## mutM (Formamidopyrimidine-DNA glycosylase), Zymomonas mobilis

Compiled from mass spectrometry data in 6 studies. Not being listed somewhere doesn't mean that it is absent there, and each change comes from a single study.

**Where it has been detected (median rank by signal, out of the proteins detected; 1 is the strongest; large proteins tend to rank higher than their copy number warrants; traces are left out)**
  cultured cells: no. 1100 of 1600 (4 studies, 960 to 1100)

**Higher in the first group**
  cellobiose-adapted growth vs glucose growth, in cell pellets of Zymomonas mobilis ZM4 expressing Caulobacter crescentus glycosyl hydrolase GH3: 1.9x (n=3)
  aerobic vs anaerobic growth, rich medium, growth phase, in Zymomonas mobilis ZM4 cells grown in rich medium with glucose: 3.8x (n=3)
  aerobic vs anaerobic growth, rich medium, stationary phase, in Zymomonas mobilis ZM4 cells grown in rich medium with glucose: 4.3x (n=3)
  minimal vs rich medium, anaerobic, growth phase, in Zymomonas mobilis ZM4 cells grown in minimal medium with glucose vs Zymomonas mobilis ZM4 cells grown in rich medium with glucose: 1.6x (n=3)
  minimal vs rich medium, anaerobic, stationary phase, in Zymomonas mobilis ZM4 cells grown in minimal medium with glucose vs Zymomonas mobilis ZM4 cells grown in rich medium with glucose: 1.9x (n=3)
  6 h vs first sample during ammonium-limited shift to N2 fixation, in anaerobic minimal-medium cultures of Zymomonas mobilis ZM4 grown on glucose: 1.8x (n=3)
  0.8 M ethanol vs untreated minimal medium, in Zymomonas mobilis ZM4 cultures grown anaerobically: 1.6x (n=3)
  0.1 M isobutanol vs untreated minimal medium, in Zymomonas mobilis ZM4 cultures grown anaerobically: 1.8x (n=4)
  0.15 M isobutanol vs untreated minimal medium, in Zymomonas mobilis ZM4 cultures grown anaerobically: 2.9x (n=4)